## Oryza sativa Os05g0361200 – Ferrochelatase-2, chloroplastic

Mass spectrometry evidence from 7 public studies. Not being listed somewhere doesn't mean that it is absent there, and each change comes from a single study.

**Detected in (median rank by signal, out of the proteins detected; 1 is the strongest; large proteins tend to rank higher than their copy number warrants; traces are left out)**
  leaf | #2200 of 6200 (5 studies, 560 to 3900)
  leaf (Oryza sativa with Magnaporthe oryzae) | #1400 of 2300 (1 study)
  shoot (Oryza sativa with Rhizoctonia solani) | #2100 of 4300 (1 study)
  shoot | #2400 of 4300 (1 study)
  seedling | #2600 of 4200 (1 study)